# TIMM50 – Mitochondrial import inner membrane translocase subunit TIM50 in Gallus gallus

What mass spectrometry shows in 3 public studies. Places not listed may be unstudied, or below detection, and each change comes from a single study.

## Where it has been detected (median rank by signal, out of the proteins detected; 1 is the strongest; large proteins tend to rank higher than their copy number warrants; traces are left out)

  chondrogenic micromass culture  no. 790 of 5900 (1 study)
  midbrain  no. 1200 of 5800 (1 study)

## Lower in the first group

  day 15 vs day 1 of chondrogenic culture — chondrogenic micromass cultures from chicken embryonic limb bud chondroprogenitor cells — 2.6-fold (n=3)

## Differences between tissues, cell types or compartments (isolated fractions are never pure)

  migrasomes (trypsin) vs cell body — Gallus gallus embryo cells — 1.7-fold higher (n=2)